Title: PAT1 (Note:Similar to PAT1 Acetyl-CoA acetyltransferase (Yarrowia lipolytica (strain CLIB 122 / E 150))), Yarrowia lipolytica [YALI_ATCC20460_E004610.1]

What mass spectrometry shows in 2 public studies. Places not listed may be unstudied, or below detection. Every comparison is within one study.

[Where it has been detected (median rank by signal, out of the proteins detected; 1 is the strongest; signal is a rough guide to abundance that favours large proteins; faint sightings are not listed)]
- cultured cells: no. 390 of 4300 (2 studies, 180 to 610)

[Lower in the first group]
- 29 h vs 8 h — Yarrowia lipolytica W29 cells in a time-course culture — 1.5x (n=2)
- 50 h vs 8 h — Yarrowia lipolytica W29 cells in a time-course culture — 1.5x (n=3)